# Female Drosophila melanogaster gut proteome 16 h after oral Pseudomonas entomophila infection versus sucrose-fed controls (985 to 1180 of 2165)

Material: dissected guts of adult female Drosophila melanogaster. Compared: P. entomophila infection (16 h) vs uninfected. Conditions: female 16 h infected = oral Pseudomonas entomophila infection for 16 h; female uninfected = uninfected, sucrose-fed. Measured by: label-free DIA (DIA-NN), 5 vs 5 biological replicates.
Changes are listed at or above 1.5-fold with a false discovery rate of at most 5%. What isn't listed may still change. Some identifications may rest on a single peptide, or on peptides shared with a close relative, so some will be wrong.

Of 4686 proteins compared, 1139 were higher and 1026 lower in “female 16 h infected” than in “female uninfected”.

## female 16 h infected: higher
* Dmel\CG17597 – Sterol carrier protein 2; 2.1-fold
* Pripl4 – Uncharacterized protein, isoform C; 2.1-fold
* CG14100 – rRNA methyltransferase 3, mitochondrial; 2.1-fold
* Gel – Gelsolin; 2.1-fold
* Fmr1 – Fragile X messenger ribonucleoprotein 1 homolog; 2.1-fold
* CAH1 – Carbonic anhydrase; 2.1-fold
* Ugt35A1 – LD21102p; 2.1-fold
* rngo – AT13091p; 2.1-fold
* mts – Serine/threonine-protein phosphatase PP2A; 2.1-fold
* Ccz1 – Vacuolar fusion protein CCZ1 homolog; 2.1-fold
* Jupiter – Microtubule-associated protein Jupiter; 2.1-fold
* Idh3a – Probable isocitrate dehydrogenase [NAD] subunit alpha, mitochondrial; 2.1-fold
* pnp – Polyribonucleotide nucleotidyltransferase from Pseudomonas entomophila; 2.1-fold
* rogdi – Protein rogdi; 2.1-fold
* flr – Actin-interacting protein 1; 2.1-fold
* Dmel\CG15784 – IP13321p; 2.1-fold
* mRpS35 – LD06441p; 2.1-fold
* Act42A/Act79B/Act5C/… – Actin-42A; 2.1-fold
* Unr – RNA-binding protein Unr; 2.1-fold
* BcDNA:AT09463 – Uncharacterized protein, isoform A; 2.1-fold
* Nup50 – Nuclear pore complex protein Nup50; 2.1-fold
* bsf – Bicoid stability factor; 2.1-fold
* SsRbeta – Translocon-associated protein subunit beta; 2.1-fold
* CIAPIN1 – Anamorsin homolog; 2.1-fold
* Dmel\CG11980 – RE51612p; 2.1-fold
* Spn42Dc – Serpin 42Dc, isoform A; 2.1-fold
* Ar1 – Aldo-keto reductase 1B; 2.1-fold
* Arc2 – Activity-regulated cytoskeleton associated protein 2; 2.1-fold
* BEST:CK00496 – Uncharacterized protein, isoform A; 2.1-fold
* Mal-B1 – Alpha-glucosidase; 2.1-fold
* Acbp8 – LD35087p; 2.1-fold
* nec – GH10112p; 2.1-fold
* Npl4 – Nuclear protein localization protein 4 homolog; 2.1-fold
* l(2)10685 – NOL1/NOP2/Sun domain family member 4; 2.1-fold
* Sip1 – GH04176p; 2.1-fold
* Oadh – Probable 2-oxoadipate dehydrogenase complex component E1 homolog; 2.1-fold
* 38B.13 – FI02810p; 2.1-fold
* Rala – Ras-related protein Ral-a; 2.1-fold
* Zpr1 – Zinc finger protein ZPR1; 2.1-fold
* Dmel\CG3008 – Serine/threonine-protein kinase RIO3; 2.1-fold
* Atg7 – Ubiquitin-like modifier-activating enzyme ATG7; 2.1-fold
* CG7639 – SAM50-like protein CG7639; 2.1-fold
* Mitofilin – MICOS complex subunit Mic60; 2.1-fold
* Dmel\CG8067 – Arginine-hydroxylase NDUFAF5, mitochondrial; 2.1-fold
* bel – ATP-dependent RNA helicase bel; 2.1-fold
* Gmap – Golgi microtubule-associated protein, isoform D; 2.1-fold
* CG3107 – Presequence protease, mitochondrial; 2.1-fold
* Dredd – Caspase-8; 2.1-fold
* sturkopf – Lipid droplet-associated hydrolase; 2.1-fold
* Tm1 – Tropomyosin-1, isoforms 33/34; 2.1-fold
* Eno – Enolase; 2.1-fold
* Rdh1 – NADP-retinol dehydrogenase; 2.1-fold
* Elp5 – Elongator complex protein 5; 2.1-fold
* Pabp2 – Polyadenylate-binding protein 2; 2.1-fold
* Idgf6 – Imaginal disk growth factor 6; 2.1-fold
* Ag5r – Antigen 5-related, isoform A; 2.1-fold
* twin – Poly(A)-specific ribonuclease; 2.1-fold
* anon-WO0153538.36 – Acetyl-CoA hydrolase; 2.1-fold
* ATPCL – ATP-citrate synthase; 2.1-fold
* AdSL – Adenylosuccinate lyase; 2.1-fold
* LTV1 – Protein LTV1 homolog; 2.1-fold
* Pbgs – Delta-aminolevulinic acid dehydratase; 2.1-fold
* sgl – UDP-glucose 6-dehydrogenase; 2.1-fold
* Dmel\CG1965 – LD29489p; 2.1-fold
* Adck5 – AarF domain containing kinase 5, isoform A; 2.1-fold
* l(2)efl – Protein lethal(2)essential for life; 2.1-fold
* Vps29 – Vacuolar protein sorting-associated protein 29; 2.1-fold
* CG3434 – Queuine tRNA-ribosyltransferase accessory subunit 2; 2.1-fold
* Srlp – LP03547p; 2-fold
* Dmel\CG3040 – GM01152p; 2-fold
* Dmel\CG2201 – RE24176p; 2-fold
* Elp4 – Elongator complex protein 4; 2-fold
* Phgdh – GH03305p; 2-fold
* Hlc – RNA helicase; 2-fold
* Stip1 – Stress-induced-phosphoprotein 1; 2-fold
* Dmel\CG6908 – Uncharacterized protein, isoform A; 2-fold
* lark – RNA-binding protein lark; 2-fold
* Trc8 – Protein TRC8 homolog; 2-fold
* Dmel\CG16986 – GEO12033p1; 2-fold
* p24-1 – P24-related-1, isoform A; 2-fold
* Pdk – [Pyruvate dehydrogenase (acetyl-transferring)] kinase, mitochondrial; 2-fold
* Nup58 – Nuclear pore complex protein Nup58; 2-fold
* Arc1 – Activity-regulated cytoskeleton associated protein 1; 2-fold
* Idh – Isocitrate dehydrogenase; 2-fold
* DCTN2-p50 – Dynactin subunit 2; 2-fold
* Ddx1 – ATP-dependent RNA helicase Ddx1; 2-fold
* Irp-1A – Cytoplasmic aconitate hydratase; 2-fold
* Dmel\CG12567 – LD01937p; 2-fold
* argG – Argininosuccinate synthase from Pseudomonas entomophila; 2-fold
* NdufAF4 – NADH dehydrogenase [ubiquinone] 1 alpha subcomplex assembly factor 4; 2-fold
* Fntb – Protein farnesyltransferase subunit beta; 2-fold
* Acaa – HL08109p; 2-fold
* Gale – UDP-glucose 4-epimerase; 2-fold
* Fs(2)Ket – Importin subunit beta; 2-fold
* Ssu72 – RNA polymerase II subunit A C-terminal domain phosphatase SSU72; 2-fold
* Tim8 – Mitochondrial import inner membrane translocase subunit Tim8; 2-fold
* Srp72 – Signal recognition particle subunit SRP72; 2-fold
* MSBP – LD12946p; 2-fold

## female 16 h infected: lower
* anon-AE003501.1 – Uncharacterized protein, isoform B; 2.3-fold
* His2B – Histone H2B; 2.3-fold
* Khk – RE49431p; 2.3-fold
* Alp12 – Alkaline phosphatase; 2.3-fold
* CG5969 – Vacuolar ATPase assembly integral membrane protein VMA21 homolog; 2.3-fold
* Dmel\CG42394 – HDC12925; 2.3-fold
* ND-B22 – NADH dehydrogenase [ubiquinone] 1 beta subcomplex subunit 9; 2.3-fold
* Dmel\CG3847 – LD24968p; 2.3-fold
* AQP – Aquaporin; 2.3-fold
* Dmel\CG10505 – Uncharacterized protein; 2.3-fold
* Dmel\CG10139 – GH05836p; 2.3-fold
* Dmel\CG2924 – LD28546p; 2.3-fold
* Dmel\CG9667 – RE31520p; 2.3-fold
* Dmel\CG8441 – LD38910p; 2.3-fold
* Dmel\CG13671 – GH24192p; 2.2-fold
* Cyp6a14/Cyp6g1 – Probable cytochrome P450 6a14; 2.2-fold
* mRpS33 – Small ribosomal subunit protein mS33; 2.2-fold
* Dmel\CG2310 – RE06389p; 2.2-fold
* Yip1d1 – Protein YIPF; 2.2-fold
* Ctu1 – Cytoplasmic tRNA 2-thiolation protein 1; 2.2-fold
* CG5021 – Uncharacterized Golgi apparatus membrane protein-like protein CG5021; 2.2-fold
* BcDNA:RH54117 – Uncharacterized protein, isoform C; 2.2-fold
* Dmel\CG4239 – GH25683p; 2.2-fold
* nsl1 – Non-specific lethal 1, isoform M; 2.2-fold
* Dmel\CG16965 – MIP16835p1; 2.2-fold
* Galphaq – G protein alpha q subunit; 2.2-fold
* Dmel\CG12355 – Uncharacterized protein, isoform B; 2.2-fold
* Prp16 – RNA helicase; 2.2-fold
* CG34242-RA – IP16893p; 2.2-fold
* Tmem63 – Mechanosensitive cation channel Tmem63; 2.2-fold
* HmgD/HmgZ – High mobility group protein D; 2.2-fold
* Ctl1 – Choline transporter-like 1; 2.2-fold
* mRpS14 – 28S ribosomal protein S14, mitochondrial; 2.2-fold
* Timm29 – RE03721p; 2.2-fold
* CDC50 – Cell cycle control protein 50A; 2.2-fold
* Dmel\CG30047 – FXNA-like protease; 2.2-fold
* Oatp58Da – Solute carrier organic anion transporter family member; 2.2-fold
* jagn – Protein jagunal; 2.2-fold
* RpL29 – Large ribosomal subunit protein eL29; 2.2-fold
* AOX3 – Aldehyde oxidase 3, isoform A; 2.2-fold
* RpS23 – Small ribosomal subunit protein uS12; 2.2-fold
* CG8202 – VPS35 endosomal protein sorting factor-like; 2.2-fold
* PSEEN3024 – UPF0145 protein PSEEN3024 from Pseudomonas entomophila; 2.2-fold
* Dmel\CG9915 – Uncharacterized protein, isoform B; 2.2-fold
* Dmel\CG7739 – RE36966p; 2.2-fold
* CG4196 – Uncharacterized protein, isoform D; 2.2-fold
* CG7489 – TIL domain-containing protein; 2.2-fold
* Dmel\CG34117 – Protein FMC1 homolog; 2.2-fold
* Hap40 – GH09650p; 2.2-fold
* Npc2a – NPC intracellular cholesterol transporter 2 homolog a; 2.2-fold
* Npc1a – Niemann-Pick type C-1a, isoform A; 2.2-fold
* AAF57948 – Uncharacterized protein, isoform B; 2.2-fold
* RpS9 – Small ribosomal subunit protein uS4; 2.2-fold
* Pka-C2 – cAMP-dependent protein kinase catalytic subunit 2; 2.2-fold
* Ubqn – Ubiquilin-like protein; 2.1-fold
* Aldh-III – Aldehyde dehydrogenase type III, isoform Q; 2.1-fold
* Rab4 – Small monomeric GTPase; 2.1-fold
* SmD1 – Probable small nuclear ribonucleoprotein Sm D1; 2.1-fold
* CG4622 – Zinc finger CCHC domain-containing protein 8 homolog; 2.1-fold
* Ype – Protein yippee; 2.1-fold
* CtsB – Cathepsin B1, isoform A; 2.1-fold
* Max – Protein max; 2.1-fold
* mIF3 – Mitochondrial translation initiation factor 3, isoform C; 2.1-fold
* His4 – Histone H4; 2.1-fold
* Dmel\CG3625 – GH04039p; 2.1-fold
* Nplp2 – Neuropeptide-like 2; 2.1-fold
* Ugt302E1 – UDP-glucuronosyltransferase; 2.1-fold
* Spase25 – Signal peptidase complex subunit 2; 2.1-fold
* ClC-c – Chloride channel protein; 2.1-fold
* Dmel\CG9663 – GH24286p; 2.1-fold
* strat – Guanine nucleotide exchange factor MSS4 homolog; 2.1-fold
* Dmel\CG1213 – GH17672p; 2.1-fold
* Ctl2 – Choline transporter-like 2; 2.1-fold
* Dmel\CG11737 – RE12402p; 2.1-fold
* Trs31 – Trafficking protein particle complex subunit 5; 2.1-fold
* dMPC2 – Mitochondrial pyruvate carrier; 2.1-fold
* Der-2 – Derlin; 2.1-fold
* RpS15Ab – Small ribosomal subunit protein uS8B; 2.1-fold
* Vha100-5 – V-type proton ATPase subunit a; 2.1-fold
* Ero1L – Ero1-like protein; 2.1-fold
* Dmel\CG14883 – FI21838p1; 2.1-fold
* Ent2 – Equilibrative nucleoside transporter 2, isoform A; 2.1-fold
* Dmel\CG14450 – RE67859p; 2.1-fold
* CG17528 – Serine/threonine-protein kinase CG17528; 2.1-fold
* Lerp – Lysosomal enzyme receptor protein, isoform E; 2.1-fold
* Acbp6 – Acyl-CoA binding protein 6, isoform A; 2.1-fold
* salt – FI19428p1; 2.1-fold
* Motor – Protein movement modulator; 2.1-fold
* Dmel\CG8237 – LD27256p; 2.1-fold
* ath – ATP-dependent RNA helicase DHX33; 2.1-fold
* Cyp6v1 – Probable cytochrome P450 6v1; 2.1-fold
* Usp12-46 – Ubiquitin carboxyl-terminal hydrolase 12/46 homolog; 2.1-fold
* trio – Trio, isoform A; 2.1-fold
* CT7856 – RE68558p; 2.1-fold
* Adgf-A – Adenosine deaminase; 2.1-fold
* ATPsynG – ATP synthase subunit; 2.1-fold
* Dmel\CG34132 – Mitochondrial import inner membrane translocase subunit; 2.1-fold
* M1BP – LD30467p; 2.1-fold